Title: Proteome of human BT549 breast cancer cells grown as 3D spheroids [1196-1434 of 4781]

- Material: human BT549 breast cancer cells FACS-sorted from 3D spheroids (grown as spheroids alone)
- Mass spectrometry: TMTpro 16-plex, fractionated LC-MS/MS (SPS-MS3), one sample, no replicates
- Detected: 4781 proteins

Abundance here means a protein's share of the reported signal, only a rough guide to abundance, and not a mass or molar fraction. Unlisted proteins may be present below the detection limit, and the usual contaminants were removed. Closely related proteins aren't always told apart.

rank	gene	accession	protein	share (%)
1196	NFKB2	Q00653	Nuclear factor NF-kappa-B p100 subunit	0.019
1197	TXN	P10599	Thioredoxin	0.019
1198	FMR1	Q06787	Fragile X messenger ribonucleoprotein 1	0.019
1199	PPP2R2A	P63151	Serine/threonine-protein phosphatase 2A 55 kDa regulatory subunit B alpha isoform	0.019
1200	SBDS	Q9Y3A5	Ribosome maturation protein SBDS	0.019
1201	DRG2	P55039	Developmentally-regulated GTP-binding protein 2	0.019
1202	PAPOLA	P51003	Poly(A) polymerase alpha	0.019
1203	CORO1B	Q9BR76	Coronin-1B	0.019
1204	PAPSS1	O43252	Bifunctional 3'-phosphoadenosine 5'-phosphosulfate synthase 1	0.019
1205	FAM120A	Q9NZB2	Constitutive coactivator of PPAR-gamma-like protein 1	0.019
1206	LUC7L2	Q9Y383	Putative RNA-binding protein Luc7-like 2	0.019
1207	ADPRS	Q9NX46	ADP-ribosylhydrolase ARH3	0.019
1208	PRRC2A	P48634	Protein PRRC2A	0.019
1209	COL1A2	P08123	Collagen alpha-2(I) chain	0.019
1210	PDCD4	Q53EL6	Programmed cell death protein 4	0.019
1211	SCRIB	Q14160	Protein scribble homolog	0.019
1212	MAP2K2	P36507	Dual specificity mitogen-activated protein kinase kinase 2	0.018
1213	IMPDH1	P20839	Inosine-5'-monophosphate dehydrogenase 1	0.018
1214	RPL28	P46779	Large ribosomal subunit protein eL28	0.018
1215	SMARCB1	Q12824	SWI/SNF-related matrix-associated actin-dependent regulator of chromatin subfamily B member 1	0.018
1216	TTLL12	Q14166	Tubulin--tyrosine ligase-like protein 12	0.018
1217	FTSJ3	Q8IY81	pre-rRNA 2'-O-ribose RNA methyltransferase FTSJ3	0.018
1218	UBFD1	O14562	Ubiquitin domain-containing protein UBFD1	0.018
1219	PPP3CB	P16298	Serine/threonine-protein phosphatase 2B catalytic subunit beta isoform	0.018
1220	AK3	Q9UIJ7	GTP:AMP phosphotransferase AK3, mitochondrial	0.018
1221	RPL12	P30050	Large ribosomal subunit protein uL11	0.018
1222	BTF3	P20290	Transcription factor BTF3	0.018
1223	GGH	Q92820	Gamma-glutamyl hydrolase	0.018
1224	HSF1	Q00613	Heat shock factor protein 1	0.018
1225	SHTN1	A0MZ66	Shootin-1	0.018
1226	PCYT1A	P49585	Choline-phosphate cytidylyltransferase A	0.018
1227	CBX1	P83916	Chromobox protein homolog 1	0.018
1228	CUL5	Q93034	Cullin-5	0.018
1229	DPP9	Q86TI2	Dipeptidyl peptidase 9	0.018
1230	RBM17	Q96I25	Splicing factor 45	0.018
1231	CD2AP	Q9Y5K6	CD2-associated protein	0.018
1232	CD44	P16070	CD44 antigen	0.018
1233	ARID1A	O14497	AT-rich interactive domain-containing protein 1A	0.018
1234	CPSF2	Q9P2I0	Cleavage and polyadenylation specificity factor subunit 2	0.018
1235	HECTD1	A0A087X2H1	E3 ubiquitin-protein ligase HECTD1	0.018
1236	CSTF1	Q05048	Cleavage stimulation factor subunit 1	0.018
1237	COPS4	Q9BT78	COP9 signalosome complex subunit 4	0.018
1238	PMPCB	O75439	Mitochondrial-processing peptidase subunit beta	0.018
1239	MYBBP1A	Q9BQG0	Myb-binding protein 1A	0.018
1240	PDCD11	Q14690	Protein RRP5 homolog	0.018
1241	ACAA2	P42765	3-ketoacyl-CoA thiolase, mitochondrial	0.018
1242	RPS6KA1	Q15418	Ribosomal protein S6 kinase alpha-1	0.018
1243	MESD	Q14696	LRP chaperone MESD	0.018
1244	SNRPG	P62308	Small nuclear ribonucleoprotein G	0.018
1245	PBDC1	Q9BVG4	Protein PBDC1	0.018
1246	GRB2	P62993	Growth factor receptor-bound protein 2	0.018
1247	ERBB2	P04626	Receptor tyrosine-protein kinase erbB-2	0.018
1248	DUSP12	Q9UNI6	Dual specificity protein phosphatase 12	0.018
1249	MRPS27	Q92552	Small ribosomal subunit protein mS27	0.018
1250	DYNC1LI2	O43237	Cytoplasmic dynein 1 light intermediate chain 2	0.018
1251	DIDO1	Q9BTC0	Death-inducer obliterator 1	0.018
1252	SH3BGRL3	Q9H299	SH3 domain-binding glutamic acid-rich-like protein 3	0.018
1253	TRA2A	Q13595	Transformer-2 protein homolog alpha	0.018
1254	SAFB	Q15424	Scaffold attachment factor B1	0.018
1255	FTO	Q9C0B1	Alpha-ketoglutarate-dependent dioxygenase FTO	0.018
1256	RPF2	Q9H7B2	Ribosome production factor 2 homolog	0.018
1257	SEC23B	Q15437	Protein transport protein Sec23B	0.018
1258	SPR	P35270	Sepiapterin reductase	0.018
1259	ACTBL2	Q562R1	Beta-actin-like protein 2	0.018
1260	TSFM	P43897	Elongation factor Ts, mitochondrial	0.018
1261	RPL19	P84098	Large ribosomal subunit protein eL19	0.018
1262	IFI35	P80217	Interferon-induced 35 kDa protein	0.018
1263	LAMP2	P13473	Lysosome-associated membrane glycoprotein 2	0.018
1264	DDX27	Q96GQ7	Probable ATP-dependent RNA helicase DDX27	0.018
1265	PCM1	Q15154	Pericentriolar material 1 protein	0.018
1266	KIAA1217	Q5T5P2	Sickle tail protein homolog	0.018
1267	TFG	Q92734	Protein TFG	0.017
1268	CBX5	P45973	Chromobox protein homolog 5	0.017
1269	DAZAP1	Q96EP5	DAZ-associated protein 1	0.017
1270	BYSL	Q13895	Bystin	0.017
1271	ABCF3	Q9NUQ8	ATP-binding cassette sub-family F member 3	0.017
1272	PES1	O00541	Pescadillo homolog	0.017
1273	RPS10P5	Q9NQ39	Putative ribosomal protein eS10-like	0.017
1274	IGF2R	P11717	Cation-independent mannose-6-phosphate receptor	0.017
1275	DRG1	Q9Y295	Developmentally-regulated GTP-binding protein 1	0.017
1276	PIN4	Q9Y237	Peptidyl-prolyl cis-trans isomerase NIMA-interacting 4	0.017
1277	KYAT3	Q6YP21	Kynurenine--oxoglutarate transaminase 3	0.017
1278	PTGES3	Q15185	Prostaglandin E synthase 3	0.017
1279	CENPF	P49454	Centromere protein F	0.017
1280	ZC3H4	Q9UPT8	Zinc finger CCCH domain-containing protein 4	0.017
1281	CNOT3	O75175	CCR4-NOT transcription complex subunit 3	0.017
1282	GAPVD1	Q14C86	GTPase-activating protein and VPS9 domain-containing protein 1	0.017
1283	WDR18	Q9BV38	WD repeat-containing protein 18	0.017
1284	NUP37	Q8NFH4	Nucleoporin Nup37	0.017
1285	NIPSNAP2	O75323	Protein NipSnap homolog 2	0.017
1286	NMT1	P30419	Glycylpeptide N-tetradecanoyltransferase 1	0.017
1287	ACOT1	Q86TX2	Acyl-coenzyme A thioesterase 1	0.017
1288	MRPL11	Q9Y3B7	Large ribosomal subunit protein uL11m	0.017
1289	RANBP3	Q9H6Z4	Ran-binding protein 3	0.017
1290	PPME1	Q9Y570	Protein phosphatase methylesterase 1	0.017
1291	SNX27	Q96L92	Sorting nexin-27	0.017
1292	DEK	P35659	Protein DEK	0.017
1293	CLPP	Q16740	ATP-dependent Clp protease proteolytic subunit, mitochondrial	0.017
1294	NUCKS1	Q9H1E3	Nuclear ubiquitous casein and cyclin-dependent kinase substrate 1	0.017
1295	UCHL3	P15374	Ubiquitin carboxyl-terminal hydrolase isozyme L3	0.017
1296	MOB1B	Q7L9L4	MOB kinase activator 1B	0.017
1297	TARDBP	Q13148	TAR DNA-binding protein 43	0.017
1298	ARHGAP27	Q6ZUM4	Rho GTPase-activating protein 27	0.017
1299	ADD1	P35611	Alpha-adducin	0.017
1300	H2AC25	Q7L7L0	Histone H2A type 3	0.017
1301	CPD	O75976	Carboxypeptidase D	0.017
1302	BCAR1	P56945	Breast cancer anti-estrogen resistance protein 1	0.017
1303	DNPEP	Q9ULA0	Aspartyl aminopeptidase	0.017
1304	EIF5B	O60841	Eukaryotic translation initiation factor 5B	0.017
1305	RPS12	P25398	Small ribosomal subunit protein eS12	0.017
1306	ARFGAP3	Q9NP61	ADP-ribosylation factor GTPase-activating protein 3	0.017
1307	NIT1	Q86X76	Deaminated glutathione amidase	0.017
1308	UBA3	Q8TBC4	NEDD8-activating enzyme E1 catalytic subunit	0.017
1309	NADK2	Q4G0N4	NAD kinase 2, mitochondrial	0.017
1310	H6PD	O95479	GDH/6PGL endoplasmic bifunctional protein	0.017
1311	PIN1	Q13526	Peptidyl-prolyl cis-trans isomerase NIMA-interacting 1	0.017
1312	VCPIP1	Q96JH7	Deubiquitinating protein VCPIP1	0.017
1313	EPS8	Q12929	Epidermal growth factor receptor kinase substrate 8	0.017
1314	DIS3	Q9Y2L1	Exosome complex exonuclease RRP44	0.017
1315	CTBP2	P56545	C-terminal-binding protein 2	0.017
1316	PRP4K	Q13523	Serine/threonine-protein kinase PRP4 homolog	0.017
1317	CEP170	Q5SW79	Centrosomal protein of 170 kDa	0.017
1318	LIG1	P18858	DNA ligase 1	0.017
1319	TUBG1	P23258	Tubulin gamma-1 chain	0.017
1320	PGM2	Q96G03	Phosphopentomutase	0.017
1321	NUDT3	O95989	Diphosphoinositol polyphosphate phosphohydrolase 1	0.017
1322	LAMP1	P11279	Lysosome-associated membrane glycoprotein 1	0.017
1323	HSPBP1	Q9NZL4	Hsp70-binding protein 1	0.017
1324	MAD1L1	Q9Y6D9	Mitotic spindle assembly checkpoint protein MAD1	0.016
1325	ECI1	P42126	Enoyl-CoA delta isomerase 1, mitochondrial	0.016
1326	RASA1	P20936	Ras GTPase-activating protein 1	0.016
1327	PGAM5	Q96HS1	Serine/threonine-protein phosphatase PGAM5, mitochondrial	0.016
1328	CTSA	P10619	Lysosomal protective protein	0.016
1329	TBCE	Q15813	Tubulin-specific chaperone E	0.016
1330	PWP2	Q15269	Periodic tryptophan protein 2 homolog	0.016
1331	THBS1	P07996	Thrombospondin-1	0.016
1332	GIGYF2	Q6Y7W6	GRB10-interacting GYF protein 2	0.016
1333	VDAC1	P21796	Non-selective voltage-gated ion channel VDAC1	0.016
1334	ADSS2	P30520	Adenylosuccinate synthetase isozyme 2	0.016
1335	HEBP1	Q9NRV9	Heme-binding protein 1	0.016
1336	RELCH	Q9P260	RAB11-binding protein RELCH	0.016
1337	BTF3L4	Q96K17	Transcription factor BTF3 homolog 4	0.016
1338	NUP107	P57740	Nuclear pore complex protein Nup107	0.016
1339	DHX8	Q14562	ATP-dependent RNA helicase DHX8	0.016
1340	XPOT	O43592	Exportin-T	0.016
1341	ADK	P55263	Adenosine kinase	0.016
1342	PDLIM7	Q9NR12	PDZ and LIM domain protein 7	0.016
1343	STARD10	Q9Y365	START domain-containing protein 10	0.016
1344	CPNE3	O75131	Copine-3	0.016
1345	WTAP	Q15007	Pre-mRNA-splicing regulator WTAP	0.016
1346	MRPL1	Q9BYD6	Large ribosomal subunit protein uL1m	0.016
1347	SLC25A6	P12236	ADP/ATP translocase 3	0.016
1348	CTR9	Q6PD62	RNA polymerase-associated protein CTR9 homolog	0.016
1349	NUP62	P37198	Nuclear pore glycoprotein p62	0.016
1350	POLR2B	P30876	DNA-directed RNA polymerase II subunit RPB2	0.016
1351	SERPINB9	P50453	Serpin B9	0.016
1352	UBE2O	Q9C0C9	(E3-independent) E2 ubiquitin-conjugating enzyme	0.016
1353	LSM4	Q9Y4Z0	U6 snRNA-associated Sm-like protein LSm4	0.016
1354	NOL11	Q9H8H0	Nucleolar protein 11	0.016
1355	PALM2AKAP2	Q9Y2D5	PALM2-AKAP2 fusion protein	0.016
1356	TWF1	Q12792	Twinfilin-1	0.016
1357	PRPF3	O43395	U4/U6 small nuclear ribonucleoprotein Prp3	0.016
1358	PSMB7	Q99436	Proteasome subunit beta type-7	0.016
1359	EIF2B1	Q14232	Translation initiation factor eIF2B subunit alpha	0.016
1360	SSH3	Q8TE77	Protein phosphatase Slingshot homolog 3	0.016
1361	CDCP1	Q9H5V8	CUB domain-containing protein 1	0.016
1362	GBF1	Q92538	Golgi-specific brefeldin A-resistance guanine nucleotide exchange factor 1	0.016
1363	RPS15	P62841	Small ribosomal subunit protein uS19	0.016
1364	UACA	Q9BZF9	Uveal autoantigen with coiled-coil domains and ankyrin repeats	0.016
1365	TCOF1	Q13428	Treacle protein	0.016
1366	DNAJC13	O75165	DnaJ homolog subfamily C member 13	0.016
1367	SLC4A1AP	Q9BWU0	Kanadaptin	0.016
1368	CSTB	P04080	Cystatin-B	0.016
1369	DCTN2	Q13561	Dynactin subunit 2	0.016
1370	TBCA	O75347	Tubulin-specific chaperone A	0.016
1371	CBL	P22681	E3 ubiquitin-protein ligase CBL	0.016
1372	ECI2	O75521	Enoyl-CoA delta isomerase 2	0.016
1373	CAT	P04040	Catalase	0.016
1374	HSPA2	P54652	Heat shock-related 70 kDa protein 2	0.016
1375	RSU1	Q15404	Ras suppressor protein 1	0.016
1376	NHERF1	O14745	Na(+)/H(+) exchange regulatory cofactor NHE-RF1	0.016
1377	RPLP2	P05387	Large ribosomal subunit protein P2	0.016
1378	GNB2	P62879	Guanine nucleotide-binding protein G(I)/G(S)/G(T) subunit beta-2	0.016
1379	PDCL3	Q9H2J4	Phosducin-like protein 3	0.016
1380	UBL4A	P11441	Ubiquitin-like protein 4A	0.016
1381	SH3GL1	Q99961	Endophilin-A2	0.016
1382	BPNT1	O95861	3'(2'),5'-bisphosphate nucleotidase 1	0.016
1383	KLC4	Q9NSK0	Kinesin light chain 4	0.016
1384	PARP4	Q9UKK3	Protein mono-ADP-ribosyltransferase PARP4	0.016
1385	SYAP1	Q96A49	Synapse-associated protein 1	0.016
1386	UBE2Z	Q9H832	Ubiquitin-conjugating enzyme E2 Z	0.015
1387	WBP11	Q9Y2W2	WW domain-binding protein 11	0.015
1388	DDAH2	O95865	Putative hydrolase DDAH2	0.015
1389	ZNF26	F5H2P7	Zinc finger protein 26	0.015
1390	DNAJC9	Q8WXX5	DnaJ homolog subfamily C member 9	0.015
1391	RSL1D1	O76021	Ribosomal L1 domain-containing protein 1	0.015
1392	PIP4K2C	Q8TBX8	Phosphatidylinositol 5-phosphate 4-kinase type-2 gamma	0.015
1393	CLUH	A0A494C0R8	Clustered mitochondria protein homolog	0.015
1394	ZC3H15	Q8WU90	Zinc finger CCCH domain-containing protein 15	0.015
1395	AIMP2	Q13155	Aminoacyl tRNA synthase complex-interacting multifunctional protein 2	0.015
1396	HTRA2	O43464	Serine protease HTRA2, mitochondrial	0.015
1397	CC2D1A	Q6P1N0	Coiled-coil and C2 domain-containing protein 1A	0.015
1398	BCAT2	O15382	Branched-chain-amino-acid aminotransferase, mitochondrial	0.015
1399	RABL6	Q3YEC7	Rab-like protein 6	0.015
1400	NCKAP1	Q9Y2A7	Nck-associated protein 1	0.015
1401	DUSP3	P51452	Dual specificity protein phosphatase 3	0.015
1402	ARFGAP1	Q8N6T3	ADP-ribosylation factor GTPase-activating protein 1	0.015
1403	OGFR	Q9NZT2	Opioid growth factor receptor	0.015
1404	GMDS	O60547	GDP-mannose 4,6 dehydratase	0.015
1405	AP1M1	Q9BXS5	AP-1 complex subunit mu-1	0.015
1406	RAD21	O60216	Double-strand-break repair protein rad21 homolog	0.015
1407	SETD3	Q86TU7	Actin-histidine N-methyltransferase	0.015
1408	ECHDC1	Q9NTX5	Ethylmalonyl-CoA decarboxylase	0.015
1409	ARMC6	Q6NXE6	Armadillo repeat-containing protein 6	0.015
1410	PPM1A	P35813	Protein phosphatase 1A	0.015
1411	SRSF8	Q9BRL6	Serine/arginine-rich splicing factor 8	0.015
1412	DPH5	Q9H2P9	Diphthine methyl ester synthase	0.015
1413	SNRPB2	P08579	U2 small nuclear ribonucleoprotein B''	0.015
1414	GSR	P00390	Glutathione reductase, mitochondrial	0.015
1415	THOC5	Q13769	THO complex subunit 5	0.015
1416	RPL34	P49207	Large ribosomal subunit protein eL34	0.015
1417	NTPCR	Q9BSD7	Cancer-related nucleoside-triphosphatase	0.015
1418	SHC1	P29353	SHC-transforming protein 1	0.015
1419	FLAD1	Q8NFF5	FAD synthase	0.015
1420	SARS2	Q9NP81	Serine--tRNA ligase, mitochondrial	0.015
1421	TRIOBP	Q9H2D6	TRIO and F-actin-binding protein	0.015
1422	PLIN2	Q99541	Perilipin-2	0.015
1423	NAXE	Q8NCW5	NAD(P)H-hydrate epimerase	0.015
1424	CIRBP	Q14011	Cold-inducible RNA-binding protein	0.015
1425	COL3A1	P02461	Collagen alpha-1(III) chain	0.015
1426	ILK	Q13418	Scaffold protein ILK	0.015
1427	H2AZ1	P0C0S5	Histone H2A.Z	0.015
1428	KIFBP	Q96EK5	KIF-binding protein	0.015
1429	HMBS	P08397	Porphobilinogen deaminase	0.015
1430	BUD31	P41223	Protein BUD31 homolog	0.015
1431	CBFB	Q13951	Core-binding factor subunit beta	0.015
1432	AP2S1	P53680	AP-2 complex subunit sigma	0.015
1433	CCDC50	Q8IVM0	Coiled-coil domain-containing protein 50	0.015
1434	MANBA	O00462	Beta-mannosidase	0.015